# Proteome of mitochondria from human HEK293 cells treated with control siRNA [1-324 of 3244]

Wild-type HEK293 cells were transfected with a non-targeting control siRNA. Mitochondria were then isolated and their proteins measured by label-free mass spectrometry. The sample served as the control in experiments that knocked down the inner-membrane protease YME1L, in a study of the small TIM chaperones Tim8a and Tim8b.

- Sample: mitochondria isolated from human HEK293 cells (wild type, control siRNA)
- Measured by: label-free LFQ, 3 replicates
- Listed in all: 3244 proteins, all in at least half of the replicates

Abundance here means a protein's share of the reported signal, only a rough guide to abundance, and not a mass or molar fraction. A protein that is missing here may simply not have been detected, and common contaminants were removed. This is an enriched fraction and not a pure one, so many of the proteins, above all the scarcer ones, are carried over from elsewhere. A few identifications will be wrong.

HSPD1: 3.2%; HSPA9: 1.9%; ATP5F1B: 1.8%; ACTB: 1.4%; LRPPRC: 1.2%; PKM: 1.1%; ATP5F1A: 1%; MDH2: 0.96%; C1QBP: 0.94%; PHB1: 0.93%; SLC25A5: 0.91%; TUFM: 0.9%; HSP90B1: 0.84%; SHMT2: 0.77%; VDAC1: 0.72%.
GOT2: 0.67%; CS: 0.64%; PRDX3: 0.62%; OAT: 0.58%; HSPE1: 0.58%; ACTN4: 0.56%; ATP1A1: 0.55%; CANX: 0.54%; TRAP1: 0.53%; ALDH18A1: 0.51%; CALR: 0.51%; VDAC2: 0.48%; HSPA5: 0.48%; PDIA3: 0.47%; HADHA: 0.47%.
SDHA: 0.46%; AK2: 0.46%; GAPDH: 0.44%; SPTAN1: 0.42%; MYH9: 0.4%; PHB2: 0.4%; EEF1A1/EEF1A1P5: 0.4%; AIFM1: 0.39%; LONP1: 0.38%; EEF2: 0.38%; SPTBN1: 0.35%; GLUD1/GLUD2: 0.35%; IMMT: 0.34%; UQCRC1: 0.33%; PRDX1: 0.33%.
COX4I1: 0.33%; ATAD3A: 0.33%; HSD17B10: 0.32%; GATD3: 0.32%; UQCRC2: 0.32%; ECHS1: 0.31%; EZR: 0.31%; ACO2: 0.31%; H2AC14/H2AC12/H2AJ/…: 0.31%; HSP90AB1: 0.3%; ENO1: 0.3%; TUBB4B: 0.3%; P4HB: 0.3%; ATP5PD: 0.29%; SLC25A3: 0.29%.
H2BC13/H2BC14/H2BC15/…: 0.29%; MYH10: 0.28%; DLD: 0.28%; ATP5PB: 0.28%; SSBP1: 0.28%; HSPA1A/HSPA1B: 0.27%; TUBA1B/TUBA4A: 0.27%; IDH3A: 0.27%; ETFA: 0.26%; ALDOA: 0.26%; TIMM50: 0.25%; ACAT1: 0.25%; LETM1: 0.24%; PITRM1: 0.24%; IARS2: 0.24%.
FLNA: 0.23%; GANAB: 0.23%; HSPA8: 0.23%; SOD2: 0.23%; SLC25A1: 0.23%; GK/GK3: 0.22%; PPIA: 0.22%; MT-CO2: 0.22%; SFXN1: 0.22%; FH: 0.21%; DYNC1H1: 0.21%; ALDH2: 0.21%; ECH1: 0.21%; ATP2A2: 0.21%; STOML2: 0.21%.
TIMM44: 0.2%; PMPCA: 0.2%; PPIF: 0.2%; ETFB: 0.2%; COX6B1: 0.2%; PGAM5: 0.2%; PDHB: 0.2%; CYB5R3: 0.2%; PRKCSH: 0.2%; PDHA1: 0.2%; NDUFS2: 0.19%; DHX30: 0.19%; PRDX4: 0.19%; CKAP4: 0.19%; CYC1: 0.19%.
COX5A: 0.18%; ANXA2/ANXA2P2: 0.18%; NDUFS1: 0.18%; MTHFD1L: 0.18%; DARS2: 0.18%; IDH3B: 0.18%; CKB: 0.17%; IQGAP1: 0.17%; OXCT1: 0.17%; VIM: 0.17%; TOMM40: 0.17%; HADHB: 0.17%; PMPCB: 0.17%; OPA1: 0.17%; BSG: 0.17%.
TRMT10C: 0.17%; RPS27A/UBA52/UBB/…: 0.16%; LRRC59: 0.16%; GLA: 0.16%; SLC25A13: 0.16%; PARP1: 0.16%; OGDH: 0.16%; ACAA2: 0.16%; HSP90AA1: 0.16%; RPN1: 0.15%; AFG3L2: 0.15%; PDIA6: 0.15%; TOMM70: 0.15%; PDIA4: 0.15%; COX5B: 0.14%.
PPIB: 0.14%; VAPA: 0.14%; GRPEL1: 0.14%; DLAT: 0.14%; AGK: 0.14%; PGRMC1: 0.14%; TIMM13: 0.14%; GLS: 0.14%; VDAC3: 0.14%; NME2: 0.13%; NDUFS3: 0.13%; MYL6: 0.13%; FASN: 0.13%; ME2: 0.13%; CFL1: 0.13%.
HEXB: 0.13%; EPB41L2: 0.13%; NNT: 0.13%; YWHAE: 0.13%; HDHD5: 0.13%; BASP1: 0.13%; MRPS22: 0.13%; TFAM: 0.13%; ALDH1B1: 0.12%; CKMT1A: 0.12%; HNRNPA2B1: 0.12%; DLST: 0.12%; PSAP: 0.12%; TOMM22: 0.12%; NDUFV1: 0.12%.
SLC25A6: 0.12%; MTHFD2: 0.12%; LAP3: 0.12%; BCAT2: 0.12%; ACADM: 0.12%; SARS2: 0.12%; CYCS: 0.12%; TPI1: 0.12%; PYCR2: 0.12%; TXNDC5: 0.12%; MRPS18B: 0.11%; ALDH7A1: 0.11%; PNPT1: 0.11%; ACTA1/ACTC1/ACTG2/…: 0.11%; HNRNPA1/HNRNPA1L2: 0.11%.
KTN1: 0.11%; SLIRP: 0.11%; NDUFA9: 0.11%; NDUFA8: 0.11%; MRPS27: 0.11%; ATP1B3: 0.11%; MRPS31: 0.11%; NIPSNAP1: 0.11%; IRS4: 0.11%; LDHB: 0.11%; NDUFAB1: 0.1%; TBRG4: 0.1%; CLTC: 0.1%; GRSF1: 0.1%; ATP5PF: 0.1%.
CCT2: 0.1%; CHCHD3: 0.1%; GPD2: 0.1%; COA6: 0.1%; MRPS7: 0.099%; CALU: 0.099%; MRPS23: 0.098%; AARS2: 0.098%; RAB7A: 0.097%; TSFM: 0.097%; YME1L1: 0.096%; GPI: 0.096%; MCCC2: 0.095%; MT-ATP8: 0.095%; NDUFS5: 0.094%.
ATP5F1C: 0.094%; ATP5F1D: 0.094%; SLC25A11: 0.092%; ECI2: 0.092%; UQCRFS1/UQCRFS1P1: 0.092%; PTCD3: 0.092%; HLA-A: 0.091%; RPN2: 0.09%; H1-2/H1-3: 0.09%; CYB5B: 0.09%; HSD17B4: 0.09%; UQCRH: 0.09%; SLC3A2: 0.09%; H4C1: 0.089%; SUCLA2: 0.089%.
SDHB: 0.089%; LDHA: 0.088%; MARCKS: 0.087%; MRPS35: 0.087%; PPP1R12A: 0.087%; CLPB: 0.087%; CLPX: 0.086%; MRPS34: 0.086%; ATP5PO: 0.086%; DAP3: 0.086%; ATAD1: 0.086%; CLPP: 0.085%; PFN1: 0.085%; SND1: 0.085%; IPO5: 0.084%.
MRPL12: 0.084%; GFM1: 0.084%; RAP1B/RAP1BL: 0.084%; RAB11B: 0.083%; MRPL37: 0.083%; NDUFA5: 0.083%; YARS2: 0.083%; CPOX: 0.082%; CALM3/CALM2/CALM1: 0.082%; BCAP31: 0.082%; ECI1: 0.081%; ITGB1: 0.081%; KPNB1: 0.079%; EIF5A/EIF5AL1/EIF5A2: 0.079%; NDUFA4: 0.079%.
SAMM50: 0.079%; HADH: 0.079%; TST: 0.079%; HYOU1: 0.078%; MRPS9: 0.078%; CCT8: 0.077%; CRYZ: 0.077%; MIA3: 0.077%; IDH2: 0.077%; TIMM8B: 0.076%; NDUFAF2: 0.076%; MSN: 0.076%; CPT2: 0.075%; RRBP1: 0.075%; RPLP0/RPLP0P6: 0.074%.
ACADSB: 0.074%; ACADVL: 0.073%; SUCLG1: 0.073%; ACOT1: 0.073%; TUBB: 0.072%; RPL12: 0.072%; OCIAD1: 0.072%; AK4: 0.072%; HMGB1/HMGB1P1: 0.071%; FAM162A: 0.071%; NDUFA10: 0.071%; MRPL46: 0.07%; PRDX5: 0.07%; CPVL: 0.07%; POLG: 0.07%.
CHCHD4: 0.07%; PCBP2: 0.069%; SCO2: 0.069%; HNRNPU: 0.069%; POLDIP2: 0.069%; AK3: 0.069%; PLS3: 0.068%; POLRMT: 0.068%; HNRNPK: 0.068%; PPA2: 0.068%; CTNNA1: 0.068%; TLN1: 0.068%; GNB1: 0.068%; LGALS3BP: 0.067%; SLC16A1: 0.067%.
CCT5: 0.067%; TARS2: 0.066%; TM9SF3: 0.065%; HSDL2: 0.065%; MRPS6: 0.065%; ATP2B1: 0.065%; HACD3: 0.064%; RPL6: 0.064%; GLDC: 0.064%; PGK1: 0.064%; PUS1: 0.064%; ESYT1: 0.063%; VCP: 0.063%; PPP2R1A: 0.063%; CCT3: 0.063%.
TACO1: 0.063%; RPL4: 0.063%; PRDX2: 0.063%; NDUFB10: 0.063%; CNPY2: 0.062%; NDUFA13: 0.062%; AGPS: 0.061%; DNAJA3: 0.061%; TOMM20: 0.06%.

Mitochondrial chaperones, ATP synthase and matrix metabolic enzymes dominate the top of the list. This is a crude fraction: endoplasmic reticulum proteins (endoplasmin, calnexin, calreticulin, BiP, PDIA3), the plasma-membrane sodium pump and cytoskeletal proteins such as spectrins and myosin-9 also rank highly.